Title: Tenascin-R (Tnr), Rattus norvegicus [Q05546]

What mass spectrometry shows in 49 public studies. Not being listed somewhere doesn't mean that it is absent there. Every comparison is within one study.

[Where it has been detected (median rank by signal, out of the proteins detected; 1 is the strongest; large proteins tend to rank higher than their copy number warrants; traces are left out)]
* medial amygdala  rank 110 of 4500 (1 study)
* frontal cortex  rank 130 of 5800 (2 studies, 120 to 140)
* neocortex  rank 110 of 3300 (1 study)
* spinal dorsal horn  rank 96 of 1700 (1 study)
* hippocampus  rank 150 of 4000 (11 studies, middle half 120 to 250)
* visual cortex  rank 110 of 1900 (1 study)
* lateral septum  rank 150 of 3800 (1 study)
* cerebral cortex  rank 170 of 3900 (1 study)
* brain  rank 240 of 3200 (7 studies, 99 to 710)
* nucleus accumbens  rank 330 of 5900 (2 studies, 310 to 350)
* spinal cord  rank 360 of 4900 (5 studies, 20 to 460)
* medial prefrontal cortex  rank 370 of 4500 (1 study)
* cerebellar white matter  rank 420 of 4900 (1 study)
* cerebellum molecular layer  rank 460 of 5100 (1 study)
* trigeminal ganglion  rank 520 of 4800 (1 study)
* retina  rank 460 of 690 (1 study)
* neurointermediate lobe of pituitary  rank 1800 of 7400 (2 studies, 1800 to 1900)
* cochlea  rank 1300 of 2000 (1 study)
* oligodendrocyte precursor cells  rank 1700 of 3400 (1 study)
* PC12 cells  rank 2700 of 3900 (1 study)

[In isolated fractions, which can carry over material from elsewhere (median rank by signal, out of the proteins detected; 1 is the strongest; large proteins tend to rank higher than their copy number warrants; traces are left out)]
* prefrontal cortex, non-synaptic mitochondria  rank 40 of 960 (1 study)
* prefrontal cortex, synaptosomes  rank 66 of 1800 (1 study)
* PC12 cells, culture medium  rank 72 of 1600 (2 studies, 64 to 79)
* prefrontal cortex, synaptosol  rank 68 of 850 (1 study)
* frontal cortex, synaptosomes  rank 200 of 6700 (1 study)
* prefrontal cortex, cytosol  rank 90 of 1200 (2 studies)
* cortical neurons, cell surface  rank 78 of 830 (1 study)
* striatum, membranes  rank 160 of 2400 (1 study)
* cultured neuronal cells, culture medium  rank 180 of 2900 (1 study)
* hippocampus, synaptoneurosomes  rank 220 of 3800 (1 study)
* brain, synaptic vesicles  rank 500 of 3200 (1 study)

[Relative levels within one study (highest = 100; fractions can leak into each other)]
* brain 100

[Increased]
* VAMP7 knockout vs wild type, in secreted proteins in the culture medium of rat PC12 cells: 4.1-fold (n=3)

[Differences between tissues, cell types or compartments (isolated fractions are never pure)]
* brain vs liver, in Rattus norvegicus: quantified only in brain (n=3)
* liver vs brain, in Rattus norvegicus: 2.5-fold lower (n=8, technical repeats)